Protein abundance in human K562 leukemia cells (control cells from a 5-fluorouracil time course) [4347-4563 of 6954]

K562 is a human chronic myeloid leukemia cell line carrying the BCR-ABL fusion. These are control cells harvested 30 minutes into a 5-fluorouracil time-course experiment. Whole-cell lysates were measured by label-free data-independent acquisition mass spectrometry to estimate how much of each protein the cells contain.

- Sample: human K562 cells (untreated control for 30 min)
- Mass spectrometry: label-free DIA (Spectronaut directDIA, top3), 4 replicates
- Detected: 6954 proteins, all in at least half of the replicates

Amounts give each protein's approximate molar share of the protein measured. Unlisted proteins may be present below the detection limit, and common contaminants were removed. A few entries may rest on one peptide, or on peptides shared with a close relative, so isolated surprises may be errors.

CHST14 (Carbohydrate sulfotransferase 14): 14 ppm; THEMIS2 (Protein THEMIS2): 14 ppm; OXSM (3-oxoacyl-[acyl-carrier-protein] synthase, mitochondrial): 14 ppm; MBLAC2 (Acyl-coenzyme A thioesterase MBLAC2): 14 ppm; UQCRQ (Cytochrome b-c1 complex subunit 8): 14 ppm; CHTF18 (Chromosome transmission fidelity protein 18 homolog): 14 ppm; RPRD1A (Regulation of nuclear pre-mRNA domain-containing protein 1A): 14 ppm; HERC1 (Probable E3 ubiquitin-protein ligase HERC1): 14 ppm; SEL1L (Protein sel-1 homolog 1): 14 ppm; RB1CC1 (RB1-inducible coiled-coil protein 1): 14 ppm; EXOC5 (Exocyst complex component 5): 14 ppm; MED16 (Mediator of RNA polymerase II transcription subunit 16): 14 ppm; INTS5 (Integrator complex subunit 5): 14 ppm; NSMCE1 (Non-structural maintenance of chromosomes element 1 homolog): 14 ppm; PIK3CD (Phosphatidylinositol 4,5-bisphosphate 3-kinase catalytic subunit delta isoform): 14 ppm; PCMTD1 (Protein-L-isoaspartate O-methyltransferase domain-containing protein 1): 14 ppm; BRAP (BRCA1-associated protein): 14 ppm; RTN4IP1 (NAD(P)H oxidoreductase RTN4IP1, mitochondrial): 14 ppm; SLC35E1 (Solute carrier family 35 member E1): 14 ppm; XPA (DNA repair protein complementing XP-A cells): 14 ppm; SZRD1 (SUZ RNA-binding domain-containing): 14 ppm; CHRAC1 (Chromatin accessibility complex protein 1): 14 ppm.
THNSL1 (Threonine synthase-like 1): 14 ppm; KDSR (3-ketodihydrosphingosine reductase): 14 ppm; ABCG2 (Broad substrate specificity ATP-binding cassette transporter ABCG2): 14 ppm; RNF170 (E3 ubiquitin-protein ligase RNF170): 14 ppm; USP28 (Ubiquitin carboxyl-terminal hydrolase 28): 14 ppm; TLK1 (Serine/threonine-protein kinase tousled-like 1): 14 ppm; PNPLA2 (Patatin-like phospholipase domain-containing protein 2): 14 ppm; VMA12 (Vacuolar ATPase assembly protein VMA12): 14 ppm; LIMCH1 (LIM and calponin homology domains-containing protein 1): 14 ppm; UBP1 (Upstream-binding protein 1): 14 ppm; NHSL3 (NHS-like protein 3): 14 ppm; ZCCHC9 (Zinc finger CCHC domain-containing protein 9): 14 ppm; ANAPC10 (Anaphase-promoting complex subunit 10): 14 ppm; RAB31 (Ras-related protein Rab-31): 14 ppm; COA1 (Cytochrome c oxidase assembly factor 1 homolog): 14 ppm; QRSL1 (Glutamyl-tRNA(Gln) amidotransferase subunit A, mitochondrial): 14 ppm; GIGYF1 (GRB10-interacting GYF protein 1): 14 ppm; BPHL (Serine hydrolase BPHL): 14 ppm; MYO1C (Unconventional myosin-Ic): 14 ppm; TRPS1 (Zinc finger transcription factor Trps1): 14 ppm; DCAF16 (DDB1- and CUL4-associated factor 16): 14 ppm; TCAF2 (TRPM8 channel-associated factor 2): 14 ppm.
ERLEC1 (Endoplasmic reticulum lectin 1): 14 ppm; MAP2K7 (Dual specificity mitogen-activated protein kinase kinase 7): 14 ppm; VTI1A (Vesicle transport through interaction with t-SNAREs homolog 1A): 14 ppm; RTN2 (Reticulon-2): 14 ppm; TAF5 (Transcription initiation factor TFIID subunit 5): 14 ppm; ABCB8 (Mitochondrial potassium channel ATP-binding subunit): 14 ppm; LEPROT (Leptin receptor gene-related protein): 14 ppm; ACAP2 (Arf-GAP with coiled-coil, ANK repeat and PH domain-containing protein 2): 14 ppm; TRIM56 (E3 ubiquitin-protein ligase TRIM56): 14 ppm; PRXL2B (Prostamide/prostaglandin F synthase): 14 ppm; SPG7 (Mitochondrial inner membrane m-AAA protease component paraplegin): 14 ppm; CIZ1 (Cip1-interacting zinc finger protein): 14 ppm; NHERF2 (Na(+)/H(+) exchange regulatory cofactor NHE-RF2): 14 ppm; ISG15 (Ubiquitin-like protein ISG15): 14 ppm; NADSYN1 (Glutamine-dependent NAD(+) synthetase): 14 ppm; POLE2 (DNA polymerase epsilon subunit 2): 14 ppm; LPCAT1 (Lysophosphatidylcholine acyltransferase 1): 14 ppm; PLCG2 (1-phosphatidylinositol 4,5-bisphosphate phosphodiesterase gamma-2): 14 ppm; GORASP1 (Golgi reassembly-stacking protein 1): 13 ppm; RUFY3 (Protein RUFY3): 13 ppm; KAT8 (Histone acetyltransferase KAT8): 13 ppm; ATG12 (Ubiquitin-like protein ATG12): 13 ppm.
SLC12A9 (Solute carrier family 12 member 9): 13 ppm; STX3 (Syntaxin-3): 13 ppm; POGZ (Pogo transposable element with ZNF domain): 13 ppm; GNG10 (Guanine nucleotide-binding protein G(I)/G(S)/G(O) subunit gamma-10): 13 ppm; MT-ND4 (NADH-ubiquinone oxidoreductase chain 4): 13 ppm; DIS3L2 (DIS3-like exonuclease 2): 13 ppm; PHAX (Phosphorylated adapter RNA export protein): 13 ppm; MORF4L1 (Mortality factor 4-like protein 1): 13 ppm; VPS8 (Vacuolar protein sorting-associated protein 8 homolog): 13 ppm; COQ8B (Atypical kinase COQ8B, mitochondrial): 13 ppm; STAM2 (Signal transducing adapter molecule 2): 13 ppm; TIMMDC1 (Complex I assembly factor TIMMDC1, mitochondrial): 13 ppm; TUSC3 (Dolichyl-diphosphooligosaccharide--protein glycosyltransferase subunit TUSC3): 13 ppm; MTERF3 (Transcription termination factor 3, mitochondrial): 13 ppm; PEX14 (Peroxisomal membrane protein PEX14): 13 ppm; ATG4B (Cysteine protease ATG4B): 13 ppm; GFM2 (Ribosome-releasing factor 2, mitochondrial): 13 ppm; TJP2 (Tight junction protein 2): 13 ppm; PTPRF (Receptor-type tyrosine-protein phosphatase F): 13 ppm; AGA (N(4)-(beta-N-acetylglucosaminyl)-L-asparaginase): 13 ppm; CBR4 (3-oxoacyl-[acyl-carrier-protein] reductase): 13 ppm; SMARCA2 (SWI/SNF-related matrix-associated actin-dependent regulator of chromatin subfamily A member 2): 13 ppm.
COX17 (Cytochrome c oxidase copper chaperone): 13 ppm; UBN1 (Ubinuclein-1): 13 ppm; MAGEB1 (Melanoma-associated antigen B1): 13 ppm; MED18 (Mediator of RNA polymerase II transcription subunit 18): 13 ppm; COMMD7 (COMM domain-containing protein 7): 13 ppm; FAM83D (Protein FAM83D): 13 ppm; CRADD (Death domain-containing protein CRADD): 13 ppm; FHL1 (Four and a half LIM domains protein 1): 13 ppm; HIP1 (Huntingtin-interacting protein 1): 13 ppm; MED22 (Mediator of RNA polymerase II transcription subunit 22): 13 ppm; DHRS13 (Dehydrogenase/reductase SDR family member 13): 13 ppm; ATRIP (ATR-interacting protein): 13 ppm; VPS26C (Vacuolar protein sorting-associated protein 26C): 13 ppm; PPP2R5E (Serine/threonine-protein phosphatase 2A 56 kDa regulatory subunit epsilon isoform): 13 ppm; KIAA1143 (Uncharacterized protein KIAA1143): 13 ppm; POGLUT2 (Protein O-glucosyltransferase 2): 13 ppm; GPN1 (GPN-loop GTPase 1): 13 ppm; MRPS33 (Small ribosomal subunit protein mS33): 13 ppm; TAF7 (Transcription initiation factor TFIID subunit 7): 13 ppm; COMMD8 (COMM domain-containing protein 8): 13 ppm; THEM4 (Acyl-coenzyme A thioesterase THEM4): 13 ppm; RABEPK (Rab9 effector protein with kelch motifs): 13 ppm.
MCM3AP (Germinal-center associated nuclear protein): 13 ppm; MIB1 (E3 ubiquitin-protein ligase MIB1): 13 ppm; TAF2 (Transcription initiation factor TFIID subunit 2): 13 ppm; NXT1 (NTF2-related export protein 1): 13 ppm; VPS37C (Vacuolar protein sorting-associated protein 37C): 13 ppm; MED8 (Mediator of RNA polymerase II transcription subunit 8): 13 ppm; UBE2J1 (Ubiquitin-conjugating enzyme E2 J1): 13 ppm; RBIS (Ribosomal biogenesis factor): 13 ppm; HOXB9 (Homeobox protein Hox-B9): 13 ppm; FBXL18 (F-box/LRR-repeat protein 18): 13 ppm; HRC (Sarcoplasmic reticulum histidine-rich calcium-binding protein): 13 ppm; TOR4A (Torsin-4A): 13 ppm; METTL14 (N(6)-adenosine-methyltransferase non-catalytic subunit METTL14): 13 ppm; EGLN1 (Egl nine homolog 1): 13 ppm; BSCL2 (Seipin): 13 ppm; CEP131 (Centrosomal protein of 131 kDa): 13 ppm; NOTCH2 (Neurogenic locus notch homolog protein 2): 13 ppm; SRR (Serine racemase): 13 ppm; LSR (Lipolysis-stimulated lipoprotein receptor): 13 ppm; TSPAN14 (Tetraspanin-14): 13 ppm; PRKD2 (Serine/threonine-protein kinase D2): 13 ppm; PKMYT1 (Membrane-associated tyrosine- and threonine-specific cdc2-inhibitory kinase): 13 ppm.
PPP1R18 (Phostensin): 13 ppm; CRYAB (Alpha-crystallin B chain): 13 ppm; HELLS (Lymphoid-specific helicase): 13 ppm; CSNK1G3 (Casein kinase I isoform gamma-3): 13 ppm; C2CD5 (C2 domain-containing protein 5): 13 ppm; DYNC2I2 (Cytoplasmic dynein 2 intermediate chain 2): 13 ppm; ZFPL1 (Zinc finger protein-like 1): 13 ppm; SLMAP (Sarcolemmal membrane-associated protein): 13 ppm; ILRUN (Protein ILRUN): 13 ppm; UNC13D (Protein unc-13 homolog D): 13 ppm; PXMP2 (Peroxisomal membrane protein 2): 13 ppm; ADPGK (ADP-dependent glucokinase): 13 ppm; CIAO3 (Cytosolic iron-sulfur assembly component 3): 13 ppm; UNC13B (Protein unc-13 homolog B): 13 ppm; SMYD3 (Histone-lysine N-methyltransferase SMYD3): 13 ppm; ALKBH1 (Nucleic acid dioxygenase ALKBH1): 13 ppm; TMBIM1 (Protein lifeguard 3): 13 ppm; CLEC9A (C-type lectin domain family 9 member A): 13 ppm; PI4K2B (Phosphatidylinositol 4-kinase type 2-beta): 13 ppm; ARSA (Arylsulfatase A): 13 ppm; DCAF8 (DDB1- and CUL4-associated factor 8): 13 ppm; ELOA (Elongin-A): 13 ppm.
SS18 (Protein SSXT): 13 ppm; ASPM (Abnormal spindle-like microcephaly-associated protein): 13 ppm; GALNT4 (Polypeptide N-acetylgalactosaminyltransferase 4): 13 ppm; FTSJ1 (tRNA (cytidine(32)/guanosine(34)-2'-O)-methyltransferase): 13 ppm; CANT1 (Soluble calcium-activated nucleotidase 1): 13 ppm; TRPT1 (tRNA 2'-phosphotransferase 1): 13 ppm; COG1 (Conserved oligomeric Golgi complex subunit 1): 13 ppm; EEF2K (Eukaryotic elongation factor 2 kinase): 13 ppm; ATP6V0A2 (V-type proton ATPase 116 kDa subunit a 2): 13 ppm; POP7 (Ribonuclease P protein subunit p20): 13 ppm; FMR1 (Fragile X messenger ribonucleoprotein 1): 13 ppm; CBLL1 (E3 ubiquitin-protein ligase Hakai): 13 ppm; DLGAP4 (Disks large-associated protein 4): 13 ppm; RCE1 (CAAX prenyl protease 2): 13 ppm; C8orf88 (Uncharacterized protein C8orf88): 13 ppm; SCO2 (Protein SCO2 homolog, mitochondrial): 13 ppm; TUBB8 (Tubulin beta-8 chain): 13 ppm; GCC2 (GRIP and coiled-coil domain-containing protein 2): 13 ppm; AFG1L (AFG1-like ATPase): 13 ppm; GIT2 (ARF GTPase-activating protein GIT2): 13 ppm; USP36 (Ubiquitin carboxyl-terminal hydrolase 36): 13 ppm; SGF29 (SAGA-associated factor 29): 13 ppm.
HMG20A (High mobility group protein 20A): 13 ppm; ZGPAT (Zinc finger CCCH-type with G patch domain-containing protein): 13 ppm; ARHGEF11 (Rho guanine nucleotide exchange factor 11): 13 ppm; CHURC1 (Protein Churchill): 12 ppm; RAB12 (Ras-related protein Rab-12): 12 ppm; ABRAXAS2 (BRISC complex subunit Abraxas 2): 12 ppm; ECSIT (Evolutionarily conserved signaling intermediate in Toll pathway, mitochondrial): 12 ppm; MCUR1 (Mitochondrial calcium uniporter regulator 1): 12 ppm; RPP25 (Ribonuclease P protein subunit p25): 12 ppm; SIRT6 (NAD-dependent protein deacylase sirtuin-6): 12 ppm; TSC22D2 (TSC22 domain family protein 2): 12 ppm; TLE5 (TLE family member 5): 12 ppm; PAK4 (Serine/threonine-protein kinase PAK 4): 12 ppm; AIDA (Axin interactor, dorsalization-associated protein): 12 ppm; OVCA2 (Esterase OVCA2): 12 ppm; SELENOO (Protein adenylyltransferase SelO, mitochondrial): 12 ppm; NSRP1 (Nuclear speckle splicing regulatory protein 1): 12 ppm; OS9 (Protein OS-9): 12 ppm; LRSAM1 (E3 ubiquitin-protein ligase LRSAM1): 12 ppm; PCGF1 (Polycomb group RING finger protein 1): 12 ppm; SLC10A7 (Sodium/bile acid cotransporter 7): 12 ppm; VTI1B (Vesicle transport through interaction with t-SNAREs homolog 1B): 12 ppm.
TUBGCP3 (Gamma-tubulin complex component 3): 12 ppm; SGMS1 (Phosphatidylcholine:ceramide cholinephosphotransferase 1): 12 ppm; GNL3L (Guanine nucleotide-binding protein-like 3-like protein): 12 ppm; AKAP1 (A-kinase anchor protein 1, mitochondrial): 12 ppm; TAP1 (Antigen peptide transporter 1): 12 ppm; SS18L2 (SS18-like protein 2): 12 ppm; YIPF6 (Protein YIPF6): 12 ppm; DSG2 (Desmoglein-2): 12 ppm; HAUS3 (HAUS augmin-like complex subunit 3): 12 ppm; PI4KB (Phosphatidylinositol 4-kinase beta): 12 ppm; ORC6 (Origin recognition complex subunit 6): 12 ppm; INPP5B (Type II inositol 1,4,5-trisphosphate 5-phosphatase): 12 ppm; WNK4 (Serine/threonine-protein kinase WNK4): 12 ppm; NUMBL (Numb-like protein): 12 ppm; MTHFS (5-formyltetrahydrofolate cyclo-ligase): 12 ppm; SYNJ1 (Synaptojanin-1): 12 ppm; POLG2 (DNA polymerase subunit gamma-2): 12 ppm; RSBN1L (Lysine-specific demethylase RSBN1L): 12 ppm; AUH (Methylglutaconyl-CoA hydratase, mitochondrial): 12 ppm.